Ubiquitination sites in Arabidopsis seedlings after dexamethasone-induced VND7 activation versus mock (rows 1–212 of 1276)

VND7 is a NAC transcription factor that acts as a master switch for xylem vessel differentiation, turning on genes for secondary cell wall deposition and programmed cell death. In these seedlings, VND7 is fused to the VP16 activation domain and a glucocorticoid receptor domain, so dexamethasone moves it into the nucleus and triggers ectopic vessel differentiation. Ten-day-old seedlings were treated for 6 h with 10 µM dexamethasone or DMSO, and ubiquitinated peptides were enriched with an antibody against the diglycine remnant on modified lysines.

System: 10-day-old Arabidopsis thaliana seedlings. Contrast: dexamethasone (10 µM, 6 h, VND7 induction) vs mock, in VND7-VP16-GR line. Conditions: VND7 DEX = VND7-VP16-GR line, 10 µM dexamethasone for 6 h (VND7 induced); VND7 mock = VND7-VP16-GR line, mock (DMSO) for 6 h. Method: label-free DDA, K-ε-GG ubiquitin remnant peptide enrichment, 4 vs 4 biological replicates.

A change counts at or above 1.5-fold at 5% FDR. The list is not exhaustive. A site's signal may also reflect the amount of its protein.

Of 5055 ubiquitination (K-ε-GG) sites compared, 796 were higher and 480 lower in “VND7 DEX” than in “VND7 mock”.

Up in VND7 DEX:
GAUT12 K18 (Probable galacturonosyltransferase 12) [Q9FH36]: 60×; At1g72800 K99 (RNA-binding (RRM/RBD/RNP motifs) family protein) [AT1G72800]: 43×; HMT-1 K113 (Homocysteine S-methyltransferase 1) [Q9SDL7]: 33×; At2g17710 K65 (unknown protein) [AT2G17710]: 32×; DWA2 K162 (WD repeat-containing protein DWA2) [Q6NPN9]: 27×; DTX4 K236 (Protein DETOXIFICATION 4) [Q9SIA3]: 25×; CESA4 K383 (Cellulose synthase A catalytic subunit 4 [UDP-forming]) [Q84JA6]: 24×; At1g72800 K91 (RNA-binding (RRM/RBD/RNP motifs) family protein) [AT1G72800]: 24×; HMT-1 K15 (Homocysteine S-methyltransferase 1) [Q9SDL7]: 23×; DMP2 K184 (Protein DMP2) [Q9LVF1]: 21×; XCP1 K68 (Cysteine protease XCP1) [O65493]: 19×; DMP2 K101 (Protein DMP2) [Q9LVF1]: 19×; RWA3 K76 (Protein REDUCED WALL ACETYLATION 3) [Q66GQ5]: 16×; At2g25520 K331 (Probable sugar phosphate/phosphate translocator At2g25520) [Q9SKJ7]: 14×; At2g36355 K149 (Family of unknown function (DUF662)) [AT2G36355]: 14×; At1g62981 K305 (Protein of unknown function (DUF1191)) [AT1G62981]: 13×.
KO K344 (Ent-kaurene oxidase, chloroplastic) [Q93ZB2]: 13×; At4g32390 K332 (Probable sugar phosphate/phosphate translocator At4g32390) [Q9SUV2]: 13×; At4g13370 K114 (Plant protein of unknown function (DUF936)) [AT4G13370]: 12×; At4g13370 K163 (Plant protein of unknown function (DUF936)) [AT4G13370]: 12×; At4g32390 K321 (Probable sugar phosphate/phosphate translocator At4g32390) [Q9SUV2]: 11×; At1g13470 K190 (Protein of unknown function (DUF1262)) [AT1G13470]: 11×; AHL17 K217 (AT-hook motif nuclear-localized protein 17) [Q9LTA2]: 11×; CGR2 K27 (Probable pectin methylesterase CGR2) [Q9M2Y6]: 9.4×; SLD1 K237 (Delta(8)-fatty-acid desaturase 1) [Q9ZRP7]: 9.3×; VTE6 K161 (Protein VTE6, chloroplastic) [Q9SYM0]: 9.3×; At3g03770 K423 (Probable inactive leucine-rich repeat receptor-like protein kinase At3g03770) [Q8LFN2]: 8.7×; CESA4 K412 (Cellulose synthase A catalytic subunit 4 [UDP-forming]) [Q84JA6]: 8.5×; ACLA-1 K269 (ATP-citrate synthase alpha chain protein 1) [Q9SGY2]: 8.3×; ATL52 K267 (RING-H2 finger protein ATL52) [Q9LF64]: 8.3×; HVA22I K155 (HVA22-like protein i) [Q8LE10]: 8.1×; At1g75280 K101 (Isoflavone reductase homolog P3) [P52577]: 7.9×.
LPAT2 K145 (1-acyl-sn-glycerol-3-phosphate acyltransferase 2) [Q8LG50]: 7.8×; KIN7E K660 (Kinesin-like protein KIN-7E) [F4IGL2]: 7.7×; AVP1 K265 (Pyrophosphate-energized vacuolar membrane proton pump 1) [P31414]: 7.6×; AT5G50460.1 K35 (secE/sec61-gamma protein transport protein): 7.6×; AT1G47410.2 K77 (unknown protein): 7.5×; At5g49900 K898 (Beta-glucosidase, GBA2 type family protein) [AT5G49900]: 7.4×; At1g72800 K80 (RNA-binding (RRM/RBD/RNP motifs) family protein) [AT1G72800]: 7.3×; KIN7E K649 (Kinesin-like protein KIN-7E) [F4IGL2]: 7.1×; AVP1 K359 (Pyrophosphate-energized vacuolar membrane proton pump 1) [P31414]: 7.1×; CESA1 K475 (Cellulose synthase A catalytic subunit 1 [UDP-forming]) [O48946]: 7×; AVP1 K254 (Pyrophosphate-energized vacuolar membrane proton pump 1) [P31414]: 6.7×; At1g09440 K159 (Protein kinase superfamily protein) [AT1G09440]: 6.6×; PIP2-4 K3 (Probable aquaporin PIP2-4) [Q9FF53]: 6.4×; At5g14210 K466 (Leucine-rich repeat protein kinase family protein) [AT5G14210]: 6.3×; URGT2 K3 (UDP-rhamnose/UDP-galactose transporter 2) [Q9LPU2]: 6.3×; AVP1 K38 (Pyrophosphate-energized vacuolar membrane proton pump 1) [P31414]: 6.3×.
CBF5 K462 (H/ACA ribonucleoprotein complex subunit 4) [Q9LD90]: 6.3×; PPA4 K15 (Soluble inorganic pyrophosphatase 4) [Q9LFF9]: 6.2×; At5g12950 K47 (Putative glycosyl hydrolase of unknown function (DUF1680)) [AT5G12950]: 6.1×; AVP1 K710 (Pyrophosphate-energized vacuolar membrane proton pump 1) [P31414]: 6×; UGT85A1 K451 (UDP-glycosyltransferase 85A1) [Q9SK82]: 5.9×.

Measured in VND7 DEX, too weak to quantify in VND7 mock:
CESA7 K438 (Cellulose synthase A catalytic subunit 7 [UDP-forming]) [Q9SWW6]: 4/4 replicates; At1g23460 K98 (Pectin lyase-like superfamily protein) [AT1G23460]: 4/4 replicates; CESA7 K197 (Cellulose synthase A catalytic subunit 7 [UDP-forming]) [Q9SWW6]: 4/4 replicates; RABE1D K123 (Ras-related protein RABE1d) [Q9LZD4]: 4/4 replicates; RWA3 K57 (Protein REDUCED WALL ACETYLATION 3) [Q66GQ5]: 4/4 replicates; PPA4 K10 (Soluble inorganic pyrophosphatase 4) [Q9LFF9]: 4/4 replicates; ABCB9 K474 (ABC transporter B family member 9) [Q9M0M2]: 4/4 replicates; ESK1 K434 (Xylan O-acetyltransferase 1) [Q9LY46]: 4/4 replicates; At3g27200 K116 (Cupredoxin superfamily protein) [AT3G27200]: 4/4 replicates; PER66 K89 (Peroxidase 66) [Q9LT91]: 4/4 replicates; At5g60720 K663 (Protein of unknown function, DUF547) [AT5G60720]: 4/4 replicates; At1g23460 K321 (Pectin lyase-like superfamily protein) [AT1G23460]: 4/4 replicates; RWA3 K372 (Protein REDUCED WALL ACETYLATION 3) [Q66GQ5]: 4/4 replicates; CESA4 K415 (Cellulose synthase A catalytic subunit 4 [UDP-forming]) [Q84JA6]: 4/4 replicates; CESA8 K384 (Cellulose synthase A catalytic subunit 8 [UDP-forming]) [Q8LPK5]: 4/4 replicates; At5g07800 K308 (Flavin-containing monooxygenase FMO GS-OX-like 9) [Q9FF12]: 4/4 replicates; CDC48A K515 (Cell division control protein 48 homolog A) [P54609]: 4/4 replicates; At3g27200 K127 (Cupredoxin superfamily protein) [AT3G27200]: 4/4 replicates; CESA4 K176 (Cellulose synthase A catalytic subunit 4 [UDP-forming]) [Q84JA6]: 4/4 replicates; C3H14 K129 (Zinc finger CCCH domain-containing protein 14) [Q9C9N3]: 4/4 replicates; OFUT8 K62 (O-fucosyltransferase 8) [F4HZX7]: 4/4 replicates; RWA3 K365 (Protein REDUCED WALL ACETYLATION 3) [Q66GQ5]: 4/4 replicates.
At2g47360 K7 (unknown protein) [AT2G47360]: 4/4 replicates; CESA7 K406 (Cellulose synthase A catalytic subunit 7 [UDP-forming]) [Q9SWW6]: 4/4 replicates; ESK1 K7 (Xylan O-acetyltransferase 1) [Q9LY46]: 4/4 replicates; CYP89A2 K418 (Cytochrome P450 89A2) [Q42602]: 4/4 replicates; At3g20590 K152 (Late embryogenesis abundant (LEA) hydroxyproline-rich glycoprotein family) [AT3G20590]: 4/4 replicates; MAP65-1 K87 (65-kDa microtubule-associated protein 1) [Q9FLP0]: 4/4 replicates; At5g19900 K388 (PRLI-interacting factor, putative) [AT5G19900]: 4/4 replicates; MAN6 K115 (Mannan endo-1,4-beta-mannosidase 6) [Q9LZV3]: 4/4 replicates; At1g09890 K522 (Rhamnogalacturonate lyase family protein) [AT1G09890]: 4/4 replicates; At4g32390 K320 (Probable sugar phosphate/phosphate translocator At4g32390) [Q9SUV2]: 4/4 replicates; AT5G06610.1 K231 (Protein of unknown function (DUF620)): 4/4 replicates; At5g55970 K273 (RING/U-box superfamily protein) [AT5G55970]: 4/4 replicates; UXT1 K304 (UDP-xylose transporter 1) [F4IHS9]: 4/4 replicates; At5g61340 K3 (unknown protein) [AT5G61340]: 4/4 replicates; MED33A K292 (Mediator of RNA polymerase II transcription subunit 33A) [Q9LUG9]: 4/4 replicates; At5g07800 K256 (Flavin-containing monooxygenase FMO GS-OX-like 9) [Q9FF12]: 4/4 replicates; RTNLB21 K194 (Reticulon-like protein B21) [Q56X72]: 4/4 replicates; DMP2 K87 (Protein DMP2) [Q9LVF1]: 4/4 replicates; At3g20590 K3 (Late embryogenesis abundant (LEA) hydroxyproline-rich glycoprotein family) [AT3G20590]: 4/4 replicates; KLCR2 K173 (Protein KINESIN LIGHT CHAIN-RELATED 2) [Q9LII8]: 4/4 replicates; CESA8 K115 (Cellulose synthase A catalytic subunit 8 [UDP-forming]) [Q8LPK5]: 4/4 replicates; At2g34170 K123 (Protein of unknown function (DUF688)) [AT2G34170]: 4/4 replicates.
KIN7E K607 (Kinesin-like protein KIN-7E) [F4IGL2]: 4/4 replicates; CUL1 K149 (Cullin-1) [Q94AH6]: 4/4 replicates; At5g61340 K2 (unknown protein) [AT5G61340]: 4/4 replicates; At3g27200 K94 (Cupredoxin superfamily protein) [AT3G27200]: 4/4 replicates; GAE5 K13 (UDP-glucuronate 4-epimerase 5) [Q9STI6]: 4/4 replicates; C3H14 K217 (Zinc finger CCCH domain-containing protein 14) [Q9C9N3]: 4/4 replicates; At1g70500 K115 (Pectin lyase-like superfamily protein) [AT1G70500]: 4/4 replicates; CESA4 K416 (Cellulose synthase A catalytic subunit 4 [UDP-forming]) [Q84JA6]: 4/4 replicates; CESA4 K203 (Cellulose synthase A catalytic subunit 4 [UDP-forming]) [Q84JA6]: 4/4 replicates.

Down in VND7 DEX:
HR4 K60 (RPW8-like protein 4) [Q9SCS6]: 16×; UGT72E1 K229 (UDP-glycosyltransferase 72E1) [Q94A84]: 13×; At5g53880 K32 (unknown protein) [AT5G53880]: 8×; NAS1 K10 (Nicotianamine synthase 1) [Q9FF79]: 7.7×; NPF3.1 K6 (Protein NRT1/ PTR FAMILY 3.1) [Q9SX20]: 7.2×; GSTF9 K40 (Glutathione S-transferase F9) [O80852]: 5.8×; At3g13410 K104 (unknown protein) [AT3G13410]: 5.7×; TAT K76 (Tyrosine aminotransferase) [Q9LVY1]: 5.6×; GAE6 K14 (UDP-glucuronate 4-epimerase 6) [Q9LIS3]: 5.6×; BAG7 K167 (BAG family molecular chaperone regulator 7) [Q9LVA0]: 5.5×; NPF6.3 K291 (Protein NRT1/ PTR FAMILY 6.3) [Q05085]: 5.4×; IPS1 K453 (Inositol-3-phosphate synthase isozyme 1) [P42801]: 5.4×; METK4 K387 (S-adenosylmethionine synthase 4) [Q9LUT2]: 4.8×; ATL2 K221 (RING-H2 finger protein ATL2) [Q8L9T5]: 4.8×; METK4 K331 (S-adenosylmethionine synthase 4) [Q9LUT2]: 4.7×.
At3g28040 K728 (Probably inactive leucine-rich repeat receptor-like protein kinase At3g28040) [Q9LRT1]: 4.7×; HR4 K108 (RPW8-like protein 4) [Q9SCS6]: 4.6×; LOS1 K268 (Elongation factor 2) [Q9ASR1]: 4.6×; BCA4 K98 (Beta carbonic anhydrase 4) [Q94CE4]: 4.6×; TDT K15 (Tonoplast dicarboxylate transporter) [Q8LG88]: 4.6×; GGP1 K214 (Gamma-glutamyl peptidase 1) [Q9M0A7]: 4.4×; HIPP05 K78 (Heavy metal-associated isoprenylated plant protein 5) [Q9SJL2]: 4.2×; CORI3 K5 (Cystine lyase CORI3) [Q9SUR6]: 3.9×; AT1G45201.1 K474 (triacylglycerol lipase-like 1): 3.9×; UMK3 K80 (UMP-CMP kinase 3) [O04905]: 3.8×; SUMO2 K41 (Small ubiquitin-related modifier 2) [Q9FLP6]: 3.7×; CYP90A1 K385 (3beta,22alpha-dihydroxysteroid 3-dehydrogenase) [Q42569]: 3.6×; HVA22A K119 (HVA22-like protein a) [Q9S7V4]: 3.5×; PAL1 K573 (Phenylalanine ammonia-lyase 1) [P35510]: 3.5×; KIN10 K44 (SNF1-related protein kinase catalytic subunit alpha KIN10) [Q38997]: 3.5×.
HR4 K160 (RPW8-like protein 4) [Q9SCS6]: 3.5×; PPC2 K757 (Phosphoenolpyruvate carboxylase 2) [Q5GM68]: 3.4×; At3g02880 K305 (Probable inactive receptor kinase At3g02880) [Q9M8T0]: 3.4×; At4g33300 K389 (Probable disease resistance protein At4g33300) [Q9SZA7]: 3.3×; RPL27AC K87 (Large ribosomal subunit protein uL15x) [P49637]: 3.3×; CHS K326 (Chalcone synthase) [P13114]: 3.3×; RHM1 K406 (Trifunctional UDP-glucose 4,6-dehydratase/UDP-4-keto-6-deoxy-D-glucose 3,5-epimerase/UDP-4-keto-L-rhamnose-reductase RHM1) [Q9SYM5]: 3.2×; RFS2 K24 (Probable galactinol--sucrose galactosyltransferase 2) [Q94A08]: 3.2×; AAE3 K360 (Oxalate--CoA ligase) [Q9SMT7]: 3.2×; AT1G45201.1 K48 (triacylglycerol lipase-like 1): 3.2×; PDX13 K19 (Pyridoxal 5'-phosphate synthase subunit PDX1.3) [Q8L940]: 3.2×; HR4 K67 (RPW8-like protein 4) [Q9SCS6]: 3.2×; HR4 K163 (RPW8-like protein 4) [Q9SCS6]: 3.2×; PAL1 K641 (Phenylalanine ammonia-lyase 1) [P35510]: 3.1×; DPE2 K363 (4-alpha-glucanotransferase DPE2) [Q8RXD9]: 3.1×.
ACT7 K115 (Actin-7) [P53492]: 3.1×; AVT1A K109 (Amino acid transporter AVT1A) [O80668]: 3.1×; RPS23B K59 (Small ribosomal subunit protein uS12y) [P49201]: 3.1×; At3g62550 K5 (Adenine nucleotide alpha hydrolases-like superfamily protein) [AT3G62550]: 3.1×; ADC2 K378 (Arginine decarboxylase 2) [O23141]: 3.1×; TSN2 K755 (Ribonuclease TUDOR 2) [Q9FLT0]: 3×; ABCG36 K607 (ABC transporter G family member 36) [Q9XIE2]: 3×; MSRB2 K194 (Peptide methionine sulfoxide reductase B2, chloroplastic) [Q9C5C8]: 3×.

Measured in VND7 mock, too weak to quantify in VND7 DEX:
GAE1 K15 (UDP-glucuronate 4-epimerase 1) [Q9M0B6]: 4/4 replicates; SOT18 K24 (Cytosolic sulfotransferase 18) [Q9C9C9]: 4/4 replicates; ADC2 K132 (Arginine decarboxylase 2) [O23141]: 4/4 replicates; At5g14120 K52 (Major facilitator superfamily protein) [AT5G14120]: 4/4 replicates; UGT74C1 K264 (UDP-glycosyltransferase 74C1) [Q9SKC1]: 4/4 replicates; GSTU20 K204 (Glutathione S-transferase U20) [Q8L7C9]: 4/4 replicates; CYP83B1 K59 (Cytochrome P450 83B1) [O65782]: 4/4 replicates; At5g08160 K63 (serine/threonine protein kinase 3) [AT5G08160]: 4/4 replicates; CHC1 K1260 and/or K1265 (Clathrin heavy chain 1) [Q0WNJ6]: 4/4 replicates; HMG1 K156 (3-hydroxy-3-methylglutaryl-coenzyme A reductase 1) [P14891]: 4/4 replicates; DJ1F K308 (DJ-1 protein homolog F) [Q9M1G8]: 4/4 replicates; ATL15 K296 (E3 ubiquitin-protein ligase ATL15) [Q9SK92]: 4/4 replicates; TFCA K67 (Tubulin-folding cofactor A) [O04350]: 4/4 replicates; PAL1 K318 (Phenylalanine ammonia-lyase 1) [P35510]: 4/4 replicates; At5g03660 K155 (Family of unknown function (DUF662)) [AT5G03660]: 4/4 replicates; NPF7.2 K313 (Protein NRT1/ PTR FAMILY 7.2) [Q8GXN2]: 4/4 replicates; NPF3.1 K309 (Protein NRT1/ PTR FAMILY 3.1) [Q9SX20]: 4/4 replicates; MUR1 K345 (GDP-mannose 4,6 dehydratase 2) [P93031]: 4/4 replicates; GDU3 K82 (Protein GLUTAMINE DUMPER 3) [Q9FHH5]: 4/4 replicates; CUT1 K331 (3-ketoacyl-CoA synthase 6) [Q9XF43]: 4/4 replicates; SBP2 K226 (Selenium-binding protein 2) [Q93WN0]: 4/4 replicates; STP7 K509 (Sugar transport protein 7) [O04249]: 4/4 replicates; At1g80870 K89 (Putative receptor-like protein kinase At1g80870) [Q9SAH3]: 4/4 replicates.
CHS K329 (Chalcone synthase) [P13114]: 4/4 replicates; At1g48610 K143 (Putative DNA-binding protein At1g48610) [Q94AD1]: 4/4 replicates; KCS9 K134 (3-ketoacyl-CoA synthase 9) [Q9SIX1]: 4/4 replicates; VHA-G1 K87 (V-type proton ATPase subunit G1) [O82628]: 4/4 replicates; NPF6.2 K570 (Protein NRT1/ PTR FAMILY 6.2) [Q9SZY4]: 4/4 replicates; At2g15860 K462 (unknown protein) [AT2G15860]: 4/4 replicates; AT1G11600.1 K167 (cytochrome P450, family 77, subfamily B, polypeptide 1): 4/4 replicates; RABA4A K13 (Ras-related protein RABA4a) [Q9FJN8]: 4/4 replicates; VHA-A K470 (V-type proton ATPase catalytic subunit A) [O23654]: 4/4 replicates; UGT71B1 K91 (UDP-glycosyltransferase 71B1) [Q9LSY9]: 4/4 replicates; ATG3 K203 (Autophagy-related protein 3) [Q0WWQ1]: 4/4 replicates; PGK3 K202 (Phosphoglycerate kinase 3, cytosolic) [Q9SAJ4]: 4/4 replicates; At3g15980 K659 (Coatomer subunit beta'-3) [Q8L828]: 4/4 replicates; CHS K283 (Chalcone synthase) [P13114]: 4/4 replicates; At1g52310 K265 (C-type lectin receptor-like tyrosine-protein kinase At1g52310) [Q9C823]: 4/4 replicates; PAD1 K188 (Proteasome subunit alpha type-7-A) [P30186]: 4/4 replicates; HPR K3 (Glycerate dehydrogenase HPR, peroxisomal) [Q9C9W5]: 4/4 replicates; FMOGS-OX5 K447 (Flavin-containing monooxygenase FMO GS-OX5) [A8MRX0]: 4/4 replicates; PGM2 K410 (Probable 2,3-bisphosphoglycerate-independent phosphoglycerate mutase 2) [Q9M9K1]: 4/4 replicates; NPF5.2 K12 (Protein NRT1/ PTR FAMILY 5.2) [Q9FNL7]: 4/4 replicates; ABCG37 K1151 (ABC transporter G family member 37) [Q9LFH0]: 4/4 replicates; OBE1 K314 (Protein OBERON 1) [Q9S736]: 4/4 replicates; SYNC1 K255 (Asparagine--tRNA ligase, cytoplasmic 1) [Q9SW96]: 4/4 replicates.
OMT1 K63 (Flavone 3'-O-methyltransferase 1) [Q9FK25]: 4/4 replicates; CML10 K171 (Calmodulin-like protein 10) [P30187]: 4/4 replicates; PAL1 K381 (Phenylalanine ammonia-lyase 1) [P35510]: 4/4 replicates; PHS2 K327 (Alpha-glucan phosphorylase 2, cytosolic) [Q9SD76]: 4/4 replicates; RHM1 K382 (Trifunctional UDP-glucose 4,6-dehydratase/UDP-4-keto-6-deoxy-D-glucose 3,5-epimerase/UDP-4-keto-L-rhamnose-reductase RHM1) [Q9SYM5]: 4/4 replicates; At3g13062 K95 (Polyketide cyclase/dehydrase and lipid transport superfamily protein) [AT3G13062]: 4/4 replicates; PAL2 K337 (Phenylalanine ammonia-lyase 2) [P45724]: 4/4 replicates.

The sites that rise after induction fall heavily on secondary cell wall machinery, including cellulose synthases CESA4 and CESA7, xylan acetylation (ESK1, RWA3), GAUT12, and the xylem cysteine protease XCP1 that drives vessel cell death. Many of these proteins are themselves strongly induced by VND7, and site intensities were not corrected for protein level, so a rise can mean more protein rather than a larger modified fraction. Sites that fall include stress- and defence-related enzymes such as glutathione S-transferases, glucosyltransferases and CYP83B1.